# Protein composition of large intestine from NSG mice [1-317 of 7291]

Large intestine was collected from immunodeficient NSG mice that received vehicle, wild-type L-asparaginase or the Q59L variant and were sampled over eight days. The conditions are pooled here. Asparaginase lowers blood asparagine and, for the wild-type enzyme, glutamine.

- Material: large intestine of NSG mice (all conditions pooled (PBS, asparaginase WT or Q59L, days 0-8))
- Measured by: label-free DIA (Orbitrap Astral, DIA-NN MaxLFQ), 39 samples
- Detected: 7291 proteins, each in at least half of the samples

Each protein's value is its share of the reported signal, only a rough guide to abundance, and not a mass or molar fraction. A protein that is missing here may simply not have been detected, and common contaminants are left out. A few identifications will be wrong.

| Gene | Protein | Abundance (%) | Found in |
| --- | --- | --- | --- |
| Actb/Actg1 | Actin, cytoplasmic 1 | 2.1 | 39/39 |
| Actg2 | Actin, gamma-enteric smooth muscle | 1.8 | 39/39 |
| H4c1 | Histone H4 | 1.3 | 39/39 |
| Tagln | Transgelin | 1.2 | 39/39 |
| Agr2 | Anterior gradient protein 2 homolog | 0.86 | 39/39 |
| Tpm1 | Tropomyosin alpha-1 chain | 0.84 | 39/39 |
| Cnn1 | Calponin-1 | 0.83 | 39/39 |
| Myh11 | Myosin-11 | 0.77 | 39/39 |
| Krt19 | Keratin, type I cytoskeletal 19 | 0.75 | 39/39 |
| Tpm2 | Tropomyosin beta chain | 0.74 | 39/39 |
| Des | Desmin | 0.72 | 39/39 |
| Krt8 | Keratin, type II cytoskeletal 8 | 0.7 | 39/39 |
| Acta1 | Actin, alpha skeletal muscle | 0.68 | 39/39 |
| Myl6 | Myosin light polypeptide 6 | 0.64 | 39/39 |
| Flna | Filamin-A | 0.6 | 39/39 |
| Myl9 | Myosin regulatory light polypeptide 9 | 0.6 | 39/39 |
| Eef1a1 | Elongation factor 1-alpha 1 | 0.57 | 39/39 |
| Gapdh | Glyceraldehyde-3-phosphate dehydrogenase | 0.53 | 39/39 |
| H2bc18 | Histone H2B type 2-B | 0.53 | 39/39 |
| Ppia | Peptidyl-prolyl cis-trans isomerase A | 0.51 | 39/39 |
| Pdia3 | Protein disulfide-isomerase A3 | 0.5 | 39/39 |
| Hbb-bs | Beta-globin | 0.5 | 39/39 |
| Atp5f1b | ATP synthase F(1) complex catalytic subunit beta, mitochondrial | 0.47 | 39/39 |
| Hspa5 | Endoplasmic reticulum chaperone BiP | 0.46 | 39/39 |
| Ckb | Creatine kinase B-type | 0.46 | 39/39 |
| Slc25a5 | ADP/ATP translocase 2 | 0.43 | 39/39 |
| Vim | Vimentin | 0.41 | 39/39 |
| Calm1/Calm2/Calm3 | Calmodulin-1 | 0.41 | 39/39 |
| H1-4 | Histone H1.4 | 0.4 | 39/39 |
| Ca1 | Carbonic anhydrase 1 | 0.4 | 39/39 |
| Ckmt1 | Creatine kinase U-type, mitochondrial | 0.39 | 39/39 |
| Hba | Hemoglobin subunit alpha | 0.37 | 39/39 |
| Cox5b | Cytochrome c oxidase subunit 5B, mitochondrial | 0.37 | 39/39 |
| Atp5f1a | ATP synthase F(1) complex subunit alpha, mitochondrial | 0.36 | 39/39 |
| Txn | Thioredoxin | 0.35 | 39/39 |
| Ca2 | Carbonic anhydrase 2 | 0.34 | 39/39 |
| Aldoa | Fructose-bisphosphate aldolase A | 0.33 | 39/39 |
| Nans | N-acetylneuraminate-9-phosphate synthase | 0.33 | 39/39 |
| Ldha | L-lactate dehydrogenase A chain | 0.31 | 39/39 |
| Lgals4 | Galectin-4 | 0.3 | 39/39 |
| Prdx1 | Peroxiredoxin-1 | 0.3 | 39/39 |
| Adh1 | Alcohol dehydrogenase 1 | 0.3 | 39/39 |
| Mdh2 | Malate dehydrogenase, mitochondrial | 0.3 | 39/39 |
| Csrp1 | Cysteine and glycine-rich protein 1 | 0.29 | 39/39 |
| Hsp90ab1 | Heat shock protein HSP 90-beta | 0.29 | 39/39 |
| Dstn | Destrin | 0.29 | 39/39 |
| Ywhaz | 14-3-3 protein zeta/delta | 0.28 | 39/39 |
| Atp1a1 | Sodium/potassium-transporting ATPase subunit alpha-1 | 0.28 | 39/39 |
| Eno1 | Alpha-enolase | 0.27 | 39/39 |
| Pgk1 | Phosphoglycerate kinase 1 | 0.26 | 39/39 |
| Pkm | Pyruvate kinase PKM | 0.25 | 39/39 |
| Hspa8 | Heat shock cognate 71 kDa protein | 0.25 | 39/39 |
| Pfn1 | Profilin-1 | 0.25 | 39/39 |
| Mdh1 | Malate dehydrogenase, cytoplasmic | 0.24 | 39/39 |
| Tuba4a | Tubulin alpha-4A chain | 0.23 | 39/39 |
| P4hb | Protein disulfide-isomerase | 0.23 | 39/39 |
| Actn1 | Alpha-actinin-1 | 0.23 | 39/39 |
| Cald1 | Caldesmon 1 | 0.22 | 39/39 |
| Alb | Albumin | 0.22 | 39/39 |
| Nme1 | Nucleoside diphosphate kinase A | 0.22 | 39/39 |
| Ethe1 | Persulfide dioxygenase ETHE1, mitochondrial | 0.22 | 39/39 |
| Hnrnpa3 | Heterogeneous nuclear ribonucleoprotein A3 | 0.21 | 39/39 |
| Tuba1a | Tubulin alpha-1A chain | 0.21 | 39/39 |
| Tubb4b | Tubulin beta-4B chain | 0.2 | 39/39 |
| Hnrnpa2b1 | Heterogeneous nuclear ribonucleoproteins A2/B1 | 0.2 | 39/39 |
| Hmgcs2 | Hydroxymethylglutaryl-CoA synthase, mitochondrial | 0.19 | 39/39 |
| Arf5 | ADP-ribosylation factor 5 | 0.19 | 39/39 |
| Hspe1 | 10 kDa heat shock protein, mitochondrial | 0.19 | 39/39 |
| Prdx4 | Peroxiredoxin-4 | 0.19 | 39/39 |
| Cox4i1 | Cytochrome c oxidase subunit 4 isoform 1, mitochondrial | 0.18 | 39/39 |
| Tnnt3 | Troponin T, fast skeletal muscle | 0.18 | 32/39 |
| Gstm1 | Glutathione S-transferase Mu 1 | 0.18 | 39/39 |
| Mtco2 | Cytochrome c oxidase subunit 2 | 0.18 | 39/39 |
| Pgm5 | Phosphoglucomutase-like protein 5 | 0.17 | 39/39 |
| Rplp2 | Large ribosomal subunit protein P2 | 0.17 | 39/39 |
| Cmpk1 | UMP-CMP kinase | 0.17 | 39/39 |
| Sri | Sorcin | 0.17 | 39/39 |
| Actn4 | Alpha-actinin-4 | 0.17 | 39/39 |
| Hadh | Hydroxyacyl-coenzyme A dehydrogenase, mitochondrial | 0.16 | 39/39 |
| Tagln2 | Transgelin-2 | 0.16 | 39/39 |
| Rps3 | Small ribosomal subunit protein uS3 | 0.16 | 39/39 |
| Tpi1 | Triosephosphate isomerase | 0.16 | 39/39 |
| Selenbp1 | Methanethiol oxidase | 0.16 | 39/39 |
| H1-2 | Histone H1.2 | 0.16 | 39/39 |
| Etfa | Electron transfer flavoprotein subunit alpha, mitochondrial | 0.16 | 39/39 |
| Tkt | Transketolase | 0.16 | 39/39 |
| Mylk | Myosin light chain kinase, smooth muscle | 0.16 | 39/39 |
| Anxa5 | Annexin A5 | 0.16 | 39/39 |
| Hspb1 | Heat shock protein beta-1 | 0.15 | 39/39 |
| Ywhae | 14-3-3 protein epsilon | 0.15 | 39/39 |
| Maoa | Amine oxidase [flavin-containing] A | 0.15 | 39/39 |
| Lum | Lumican | 0.15 | 39/39 |
| Calr | Calreticulin | 0.15 | 39/39 |
| Aldh2 | Aldehyde dehydrogenase, mitochondrial | 0.15 | 39/39 |
| Lmna | Prelamin-A/C | 0.15 | 39/39 |
| Slc25a3 | Solute carrier family 25 member 3 | 0.15 | 39/39 |
| Cfl2 | Cofilin-2 | 0.14 | 39/39 |
| Rpl27a | Large ribosomal subunit protein uL15 | 0.14 | 39/39 |
| Hnrnpk | Heterogeneous nuclear ribonucleoprotein K | 0.14 | 39/39 |
| Rps16 | Small ribosomal subunit protein uS9 | 0.14 | 39/39 |
| Aldh1b1 | Aldehyde dehydrogenase X, mitochondrial | 0.14 | 39/39 |
| Slc25a4 | ADP/ATP translocase 1 | 0.14 | 39/39 |
| Flnc | Filamin-C | 0.14 | 39/39 |
| Gpi | Glucose-6-phosphate isomerase | 0.14 | 39/39 |
| Eef2 | Elongation factor 2 | 0.14 | 39/39 |
| Anxa2 | Annexin A2 | 0.13 | 39/39 |
| Ptma | Prothymosin alpha | 0.13 | 39/39 |
| Rack1 | Small ribosomal subunit protein RACK1 | 0.13 | 39/39 |
| H1-5 | Histone H1.5 | 0.13 | 39/39 |
| Prdx6 | Peroxiredoxin-6 | 0.13 | 39/39 |
| Sqor | Sulfide:quinone oxidoreductase, mitochondrial | 0.13 | 39/39 |
| Ppib | Peptidyl-prolyl cis-trans isomerase B | 0.13 | 39/39 |
| Hmgb1 | High mobility group protein B1 | 0.13 | 39/39 |
| Vcl | Vinculin | 0.13 | 39/39 |
| Tpm3 | Tropomyosin alpha-3 chain | 0.13 | 39/39 |
| Atp5mf | ATP synthase F(0) complex subunit f, mitochondrial | 0.13 | 39/39 |
| Acads | Short-chain specific acyl-CoA dehydrogenase, mitochondrial | 0.12 | 39/39 |
| Ran | GTP-binding nuclear protein Ran | 0.12 | 39/39 |
| Cox7a2 | Cytochrome c oxidase subunit 7A2, mitochondrial | 0.12 | 39/39 |
| Uqcrc1 | Cytochrome b-c1 complex subunit 1, mitochondrial | 0.12 | 39/39 |
| Cs | Citrate synthase, mitochondrial | 0.12 | 39/39 |
| Gsto1 | Glutathione S-transferase omega-1 | 0.12 | 39/39 |
| Eif4a1 | Eukaryotic initiation factor 4A-I | 0.12 | 39/39 |
| Taldo1 | Transaldolase | 0.12 | 39/39 |
| Rps27a | Ubiquitin-ribosomal protein eS31 fusion protein | 0.12 | 39/39 |
| Dbi | Acyl-CoA-binding protein | 0.12 | 39/39 |
| Ahnak | AHNAK nucleoprotein | 0.12 | 39/39 |
| Aco2 | Aconitate hydratase, mitochondrial | 0.12 | 39/39 |
| Rpl17 | Large ribosomal subunit protein uL22 | 0.12 | 39/39 |
| Mif | Macrophage migration inhibitory factor | 0.12 | 39/39 |
| Atp5f1c | ATP synthase F(1) complex subunit gamma, mitochondrial | 0.12 | 39/39 |
| Rps28 | Small ribosomal subunit protein eS28 | 0.12 | 39/39 |
| Pdlim3 | PDZ and LIM domain protein 3 | 0.11 | 39/39 |
| Hsp90b1 | Endoplasmin | 0.11 | 39/39 |
| Anxa6 | Annexin A6 | 0.11 | 39/39 |
| H2az1/H2az2 | Histone H2A.Z | 0.11 | 39/39 |
| Wdr1 | WD repeat-containing protein 1 | 0.11 | 39/39 |
| Rps10 | Small ribosomal subunit protein eS10 | 0.11 | 39/39 |
| Kdm2b | Lysine-specific demethylase 2B | 0.11 | 38/39 |
| Pgam1 | Phosphoglycerate mutase 1 | 0.11 | 39/39 |
| Gsn | Gelsolin | 0.11 | 39/39 |
| Gdi2 | Rab GDP dissociation inhibitor beta | 0.11 | 39/39 |
| Idh1 | Isocitrate dehydrogenase [NADP] cytoplasmic | 0.11 | 39/39 |
| Gmds | GDP-mannose 4,6 dehydratase | 0.11 | 39/39 |
| Pebp1 | Phosphatidylethanolamine-binding protein 1 | 0.11 | 39/39 |
| Rps3a | Small ribosomal subunit protein eS1 | 0.11 | 39/39 |
| Vil1 | Villin-1 | 0.1 | 39/39 |
| Prdx5 | Peroxiredoxin-5, mitochondrial | 0.1 | 39/39 |
| Krt20 | Keratin, type I cytoskeletal 20 | 0.1 | 39/39 |
| Msn | Moesin | 0.1 | 39/39 |
| Serpina1b | Alpha-1-antitrypsin 1-2 | 0.1 | 39/39 |
| Rps25 | Small ribosomal subunit protein eS25 | 0.1 | 39/39 |
| Cox5a | Cytochrome c oxidase subunit 5A, mitochondrial | 0.1 | 39/39 |
| Prdx2 | Peroxiredoxin-2 | 0.1 | 39/39 |
| Rpl18 | Large ribosomal subunit protein eL18 | 0.1 | 39/39 |
| Hspd1 | 60 kDa heat shock protein, mitochondrial | 0.1 | 39/39 |
| S100a10 | Protein S100-A10 | 0.1 | 39/39 |
| Myl12b | Myosin regulatory light chain 12B | 0.1 | 39/39 |
| Rpl6 | Large ribosomal subunit protein eL6 | 0.1 | 39/39 |
| Vcp | Transitional endoplasmic reticulum ATPase | 0.1 | 39/39 |
| Myh9 | Myosin-9 | 0.1 | 39/39 |
| Rps15a | Small ribosomal subunit protein uS8 | 0.1 | 39/39 |
| Uqcrc2 | Cytochrome b-c1 complex subunit 2, mitochondrial | 0.099 | 39/39 |
| Atp1b1 | Sodium/potassium-transporting ATPase subunit beta-1 | 0.099 | 39/39 |
| Rab1a | Ras-related protein Rab-1A | 0.099 | 39/39 |
| Rpl22 | Large ribosomal subunit protein eL22 | 0.098 | 39/39 |
| Rpl14 | Large ribosomal subunit protein eL14 | 0.098 | 39/39 |
| Gstp1 | Glutathione S-transferase P 1 | 0.098 | 39/39 |
| Fkbp1a | Peptidyl-prolyl cis-trans isomerase FKBP1A | 0.098 | 39/39 |
| Pdia4 | Protein disulfide-isomerase A4 | 0.097 | 39/39 |
| Lgals3 | Galectin-3 | 0.097 | 39/39 |
| Pygb | Glycogen phosphorylase, brain form | 0.097 | 39/39 |
| Hspa9 | Stress-70 protein, mitochondrial | 0.096 | 39/39 |
| Rps2 | Small ribosomal subunit protein uS5 | 0.096 | 39/39 |
| Ptms | Parathymosin | 0.096 | 39/39 |
| Npm1 | Nucleophosmin | 0.096 | 39/39 |
| H1-0 | Histone H1.0 | 0.095 | 39/39 |
| Rpl13a | Large ribosomal subunit protein uL13 | 0.095 | 39/39 |
| Txndc5 | Thioredoxin domain-containing protein 5 | 0.095 | 39/39 |
| Arpc4 | Actin-related protein 2/3 complex subunit 4 | 0.095 | 39/39 |
| Acadm | Medium-chain specific acyl-CoA dehydrogenase, mitochondrial | 0.094 | 39/39 |
| Tufm | Elongation factor Tu, mitochondrial | 0.094 | 39/39 |
| Hint1 | Adenosine 5'-monophosphoramidase HINT1 | 0.094 | 39/39 |
| Etfb | Electron transfer flavoprotein subunit beta | 0.093 | 39/39 |
| Rps9 | Small ribosomal subunit protein uS4 | 0.093 | 39/39 |
| Ncl | Nucleolin | 0.092 | 39/39 |
| Cfl1 | Cofilin-1 | 0.091 | 39/39 |
| Cav1 | Caveolin-1 | 0.09 | 39/39 |
| Ogn | Mimecan | 0.09 | 39/39 |
| Rps12 | Small ribosomal subunit protein eS12 | 0.089 | 39/39 |
| Dpysl2 | Dihydropyrimidinase-related protein 2 | 0.089 | 39/39 |
| Rpl4 | Large ribosomal subunit protein uL4 | 0.089 | 39/39 |
| Atp5po | ATP synthase peripheral stalk subunit OSCP, mitochondrial | 0.088 | 39/39 |
| Ywhag | 14-3-3 protein gamma | 0.088 | 39/39 |
| Ywhab | 14-3-3 protein beta/alpha | 0.088 | 39/39 |
| Ahcy | Adenosylhomocysteinase | 0.087 | 39/39 |
| Palld | Palladin | 0.087 | 39/39 |
| Krt18 | Keratin, type I cytoskeletal 18 | 0.086 | 39/39 |
| Hao2 | 2-Hydroxyacid oxidase 2 | 0.086 | 39/39 |
| Actr2 | Actin-related protein 2 | 0.085 | 39/39 |
| Glud1 | Glutamate dehydrogenase 1, mitochondrial | 0.085 | 39/39 |
| Serpinb1a | Leukocyte elastase inhibitor A | 0.084 | 39/39 |
| Hnrnpa1 | Heterogeneous nuclear ribonucleoprotein A1 | 0.082 | 39/39 |
| Lman2 | Vesicular integral-membrane protein VIP36 | 0.082 | 39/39 |
| Ndufa4 | Cytochrome c oxidase subunit NDUFA4 | 0.081 | 39/39 |
| Ces2c | Acylcarnitine hydrolase | 0.081 | 39/39 |
| Psma7 | Proteasome subunit alpha type-7 | 0.081 | 39/39 |
| Acat1 | Acetyl-CoA acetyltransferase, mitochondrial | 0.081 | 39/39 |
| Rpl13 | Large ribosomal subunit protein eL13 | 0.081 | 39/39 |
| Mbp | Myelin basic protein | 0.081 | 35/39 |
| Sdha | Succinate dehydrogenase [ubiquinone] flavoprotein subunit, mitochondrial | 0.08 | 39/39 |
| Cavin1 | Caveolae-associated protein 1 | 0.08 | 39/39 |
| Rps18 | Small ribosomal subunit protein uS13 | 0.08 | 39/39 |
| Sfn | 14-3-3 protein sigma | 0.08 | 39/39 |
| Tst | Thiosulfate sulfurtransferase | 0.079 | 39/39 |
| Tln1 | Talin-1 | 0.079 | 39/39 |
| Tpt1 | Translationally-controlled tumor protein | 0.078 | 39/39 |
| Sptan1 | Spectrin alpha chain, non-erythrocytic 1 | 0.077 | 39/39 |
| Rpl23a | Large ribosomal subunit protein uL23 | 0.077 | 39/39 |
| St13 | Hsc70-interacting protein | 0.077 | 39/39 |
| Atp5f1d | ATP synthase F(1) complex subunit delta, mitochondrial | 0.076 | 39/39 |
| Set | Protein SET | 0.076 | 39/39 |
| Cycs | Cytochrome c, somatic | 0.076 | 39/39 |
| Tmsb4x | Thymosin beta-4 | 0.076 | 39/39 |
| Rpl7a | Large ribosomal subunit protein eL8 | 0.076 | 39/39 |
| Atp5pf | ATP synthase peripheral stalk subunit F6, mitochondrial | 0.076 | 39/39 |
| Anxa3 | Annexin A3 | 0.075 | 39/39 |
| Col1a1 | Collagen alpha-1(I) chain | 0.075 | 39/39 |
| Hadha | Trifunctional enzyme subunit alpha, mitochondrial | 0.075 | 39/39 |
| Fh | Fumarate hydratase, mitochondrial | 0.074 | 39/39 |
| Aspn | Asporin | 0.074 | 39/39 |
| Hadhb | Trifunctional enzyme subunit beta, mitochondrial | 0.074 | 39/39 |
| Mvp | Major vault protein | 0.074 | 39/39 |
| Serpinb6 | Serpin B6 | 0.073 | 39/39 |
| Sptbn1 | Spectrin beta chain, non-erythrocytic 1 | 0.073 | 39/39 |
| Krt7 | Keratin, type II cytoskeletal 7 | 0.072 | 39/39 |
| Rps14 | Small ribosomal subunit protein uS11 | 0.072 | 39/39 |
| Aldh1a1 | Aldehyde dehydrogenase 1A1 | 0.072 | 39/39 |
| Cltc | Clathrin heavy chain 1 | 0.072 | 39/39 |
| Ces2e | Pyrethroid hydrolase Ces2e | 0.071 | 39/39 |
| Rps21 | Small ribosomal subunit protein eS21 | 0.071 | 39/39 |
| Gfpt1 | Glutamine--fructose-6-phosphate aminotransferase [isomerizing] 1 | 0.071 | 39/39 |
| Dld | Dihydrolipoyl dehydrogenase, mitochondrial | 0.071 | 39/39 |
| Idh3a | Isocitrate dehydrogenase [NAD] subunit alpha, mitochondrial | 0.071 | 39/39 |
| Hnrnpd | Heterogeneous nuclear ribonucleoprotein D0 | 0.07 | 39/39 |
| Ugdh | UDP-glucose 6-dehydrogenase | 0.07 | 39/39 |
| Cdh17 | Cadherin-17 | 0.069 | 39/39 |
| Acadl | Long-chain specific acyl-CoA dehydrogenase, mitochondrial | 0.069 | 39/39 |
| Clic1 | Chloride intracellular channel protein 1 | 0.069 | 39/39 |
| Nucb1 | Nucleobindin-1 | 0.069 | 39/39 |
| Pgd | 6-phosphogluconate dehydrogenase, decarboxylating | 0.069 | 39/39 |
| Tpm3-rs7 | Tropomyosin 3, related sequence 7 | 0.069 | 39/39 |
| Rps8 | Small ribosomal subunit protein eS8 | 0.068 | 39/39 |
| Hnrnpm | Heterogeneous nuclear ribonucleoprotein M | 0.068 | 39/39 |
| Pdlim1 | PDZ and LIM domain protein 1 | 0.068 | 39/39 |
| Atp5pd | ATP synthase peripheral stalk subunit d, mitochondrial | 0.068 | 39/39 |
| Sult1a1 | Sulfotransferase 1A1 | 0.068 | 39/39 |
| Ndufs3 | NADH dehydrogenase [ubiquinone] iron-sulfur protein 3, mitochondrial | 0.067 | 39/39 |
| Arf4 | ADP-ribosylation factor 4 | 0.067 | 39/39 |
| Rab35 | Ras-related protein Rab-35 | 0.067 | 39/39 |
| Rpl9 | Large ribosomal subunit protein uL6 | 0.067 | 39/39 |
| Synm | Synemin | 0.067 | 39/39 |
| Pdlim7 | PDZ and LIM domain protein 7 | 0.067 | 39/39 |
| Bgn | Biglycan | 0.066 | 39/39 |
| Col1a2 | Collagen alpha-2(I) chain | 0.066 | 39/39 |
| Gale | UDP-glucose 4-epimerase | 0.065 | 39/39 |
| Ywhah | 14-3-3 protein eta | 0.065 | 39/39 |
| Fabp4 | Fatty acid-binding protein, adipocyte | 0.065 | 39/39 |
| Stip1 | Stress-induced-phosphoprotein 1 | 0.065 | 39/39 |
| Ogdh | 2-oxoglutarate dehydrogenase complex component E1 | 0.065 | 39/39 |
| Esd | S-formylglutathione hydrolase | 0.065 | 39/39 |
| Idh2 | Isocitrate dehydrogenase [NADP], mitochondrial | 0.065 | 39/39 |
| Gstm2 | Glutathione S-transferase Mu 2 | 0.065 | 39/39 |
| Rpl15 | Large ribosomal subunit protein eL15 | 0.065 | 39/39 |
| Anxa4 | Annexin A4 | 0.063 | 39/39 |
| C1qbp | Complement component 1 Q subcomponent-binding protein, mitochondrial | 0.063 | 39/39 |
| Zg16 | Zymogen granule membrane protein 16 | 0.061 | 39/39 |
| Arhgdia | Rho GDP-dissociation inhibitor 1 | 0.06 | 39/39 |
| Lpp | Lipoma-preferred partner homolog | 0.06 | 39/39 |
| Myo1d | Unconventional myosin-Id | 0.06 | 39/39 |
| Lasp1 | LIM and SH3 domain protein 1 | 0.06 | 39/39 |
| Uba1 | Ubiquitin-like modifier-activating enzyme 1 | 0.06 | 39/39 |
| Rplp0 | Large ribosomal subunit protein uL10 | 0.06 | 39/39 |
| Sdhb | Succinate dehydrogenase [ubiquinone] iron-sulfur subunit, mitochondrial | 0.059 | 39/39 |
| Rpsa | Small ribosomal subunit protein uS2 | 0.059 | 39/39 |
| Phb2 | Prohibitin-2 | 0.059 | 39/39 |
| Got2 | Aspartate aminotransferase, mitochondrial | 0.059 | 39/39 |
| Hnrnpc | Heterogeneous nuclear ribonucleoproteins C1/C2 | 0.059 | 39/39 |
| Flnb | Filamin-B | 0.059 | 39/39 |
| Pdhb | Pyruvate dehydrogenase E1 component subunit beta, mitochondrial | 0.059 | 39/39 |
| Actr3 | Actin-related protein 3 | 0.058 | 39/39 |
| Rps13 | Small ribosomal subunit protein uS15 | 0.058 | 39/39 |
| Pgls | 6-phosphogluconolactonase | 0.058 | 39/39 |
| Plec | Plectin | 0.058 | 39/39 |
| Cyb5r3 | NADH-cytochrome b5 reductase 3 | 0.058 | 39/39 |
| Arpc2 | Actin-related protein 2/3 complex subunit 2 | 0.058 | 39/39 |
| A4gnt | Alpha-1,4-N-acetylglucosaminyltransferase | 0.058 | 33/39 |
| Atp5me | ATP synthase F(0) complex subunit e, mitochondrial | 0.058 | 39/39 |
| Ndufv2 | NADH dehydrogenase [ubiquinone] flavoprotein 2, mitochondrial | 0.057 | 39/39 |
| Oxct1 | Succinyl-CoA:3-ketoacid coenzyme A transferase 1, mitochondrial | 0.057 | 39/39 |
| Fam3d | Protein FAM3D | 0.057 | 39/39 |
| Psma4 | Proteasome subunit alpha type-4 | 0.057 | 39/39 |
| Cndp2 | Cytosolic non-specific dipeptidase | 0.057 | 39/39 |
| Clca1 | Calcium-activated chloride channel regulator 1 | 0.057 | 39/39 |
| Rpl10a | Large ribosomal subunit protein uL1 | 0.057 | 39/39 |
| Capza2 | F-actin-capping protein subunit alpha-2 | 0.056 | 39/39 |
| Ppp2r1a | Serine/threonine-protein phosphatase 2A 65 kDa regulatory subunit A alpha isoform | 0.056 | 39/39 |
| Cox7c | Cytochrome c oxidase subunit 7C, mitochondrial | 0.056 | 39/39 |
| Sorbs1 | Sorbin and SH3 domain-containing protein 1 | 0.056 | 39/39 |
| Cttn | Src substrate cortactin | 0.055 | 39/39 |
| Arl1 | ADP-ribosylation factor-like protein 1 | 0.055 | 39/39 |
| Rpl12 | Large ribosomal subunit protein uL11 | 0.055 | 39/39 |
| Calml4 | Calmodulin-like protein 4 | 0.055 | 39/39 |
| Hspb7 | Heat shock protein beta-7 | 0.055 | 39/39 |
| Acaa2 | 3-ketoacyl-CoA thiolase, mitochondrial | 0.055 | 39/39 |
| Dcn | Decorin | 0.055 | 39/39 |
| Hnrnpu | Heterogeneous nuclear ribonucleoprotein U | 0.055 | 39/39 |

Smooth muscle proteins from the gut wall rank highly, including enteric gamma-actin, transgelin, calponin-1, myosin-11 and desmin. The colonic epithelium is represented by AGR2, which is needed for goblet-cell mucus production, and by keratins 8 and 19, galectin-4 and carbonic anhydrase 1.